Caenorhabditis elegans pgl-1 (Guanyl-specific ribonuclease pgl-1)

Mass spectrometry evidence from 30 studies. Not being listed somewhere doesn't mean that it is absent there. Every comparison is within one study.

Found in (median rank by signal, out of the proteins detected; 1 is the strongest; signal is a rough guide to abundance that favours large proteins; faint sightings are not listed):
- gonad: #83 of 2500 (1 study)
- whole worm: #140 of 1400 (1 study)
- whole animal: #320 of 4700 (4 studies, 220 to 860)
- whole organism: #350 of 4100 (6 studies, 290 to 830)
- whole body: #480 of 5100 (6 studies, 290 to 1300)
- germline: #210 of 720 (1 study)
- young adult: #480 of 3000 (4 studies, 450 to 680)
- adult worm: #440 of 2100 (1 study)
- embryo: #450 of 1900 (1 study)
- dauer larva: #650 of 3100 (1 study)
- L4 larva: #780 of 3800 (2 studies, 730 to 820)
- gravid adult: #880 of 3400 (1 study)
- larva: #1000 of 3300 (1 study)

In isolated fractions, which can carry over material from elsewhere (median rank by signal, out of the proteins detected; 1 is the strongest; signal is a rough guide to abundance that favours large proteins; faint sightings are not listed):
- whole animal, polysomes: #260 of 2900 (1 study)
- L4 larva, mitochondria: #420 of 5900 (1 study)
- whole animal, insoluble fraction: #520 of 3900 (1 study)
- whole-animal lysate, insoluble fraction: #640 of 2700 (1 study)
- whole-animal lysate, soluble fraction: #1200 of 4000 (1 study)

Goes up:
- adult day 10 vs adult day 5 — single whole adult Caenorhabditis elegans worms — 1.6-fold (n=10)
- cisplatin (300 ug/ml, 6 h) vs untreated — 1-day-old adult Caenorhabditis elegans wild-type worms — 1.4-fold (n=4)

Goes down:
- adult day 5 vs adult day 1 — single whole adult Caenorhabditis elegans worms — 2-fold (n=11)
- L3 larvae (exiting dauer) vs dauer larvae — whole daf-2(e1370) mutant Caenorhabditis elegans larvae — 2.5-fold (n=3)
- day 6 vs day 0, wild type — insoluble protein aggregates from Caenorhabditis elegans — 2-fold (n=3)
- day 5 vs day 1 of adulthood, wild type — whole adult C. elegans worms — 1.5-fold (n=4)
- daf-2(e1370) vs wild type, both at day 15 of adulthood — whole adult C. elegans worms — 1.7-fold (n=4)

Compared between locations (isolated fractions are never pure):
- gonad vs intestine, single-worm tissue — Caenorhabditis elegans — 140-fold higher (n=6)
- gonad vs intestine, tissue pooled from five worms — Caenorhabditis elegans — 2.3-fold higher (n=4)